# Serum metabolites of mice colonized with human stool, positive-ion LC-MS

Mice received human stool to establish a human-derived gut microbiota, and serum was prepared from blood drawn from the facial vein just before euthanasia. Metabolites were measured by reversed-phase liquid chromatography–mass spectrometry in positive ion mode, which favours amines, amino acids and other basic compounds. Many blood metabolites, such as indoles and aromatic acids, are made or modified by gut bacteria.

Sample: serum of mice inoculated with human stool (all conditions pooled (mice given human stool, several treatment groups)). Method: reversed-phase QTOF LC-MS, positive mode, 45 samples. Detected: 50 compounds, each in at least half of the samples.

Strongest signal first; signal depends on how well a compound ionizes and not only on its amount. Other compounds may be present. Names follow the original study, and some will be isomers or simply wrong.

Tryptophan [seen in 44 of 45]
Tyrosine
Isoleucine
Methionine
Valine [seen in 40 of 45]
Carnitine [seen in 44 of 45]
Pantothenic acid
Uric acid
Nicotinamide [seen in 44 of 45]
5-Oxoproline [seen in 43 of 45]
Uridine [seen in 39 of 45]
N-Acetyltryptophan
Corticosterone
Kynurenine
Guanine [seen in 43 of 45]
N-Acetylleucine
4-Guanidinobutanoic acid [seen in 31 of 45]
Hippuric acid [seen in 44 of 45]
N-Acetylmethionine
Citric acid
O-Acetylserine [seen in 43 of 45]
Cytidine [seen in 42 of 45]
Xanthine
Lysine
Elaidic acid
Linoleic acid
Sorbitol [seen in 27 of 45]
5'-Methylthioadenosine
Xanthosine
Palmitoleic acid [seen in 37 of 45]
Retinoic acid [seen in 38 of 45]
Xanthurenic acid
Thymidine [seen in 39 of 45]
Indole-3-acetic acid [seen in 44 of 45]
Spermidine
5-Hydroxyindoleacetic acid [seen in 41 of 45]
Ornithine
Adenosine [seen in 38 of 45]
Asparagine
Dehydroascorbic acid [seen in 40 of 45]
4-Acetamidobutanoic acid [seen in 44 of 45]
1-Methyladenosine [seen in 43 of 45]
Deoxycytidine [seen in 40 of 45]
N-Acetylaspartic acid
Thyroxine [seen in 43 of 45]
N-Acetylglutamic acid [seen in 42 of 45]
Riboflavin [seen in 32 of 45]
Hypoxanthine [seen in 41 of 45]
2-Hydroxyquinoline [seen in 24 of 45]
3-Hydroxybenzyl alcohol [seen in 34 of 45]

Aromatic and branched-chain amino acids such as tryptophan, tyrosine, isoleucine and valine rank highest, followed by carnitine and pantothenic acid. Tryptophan breakdown products such as kynurenine and xanthurenic acid, produced by host enzymes, and indole-3-acetic acid and hippuric acid, which depend largely on gut microbes, are also present.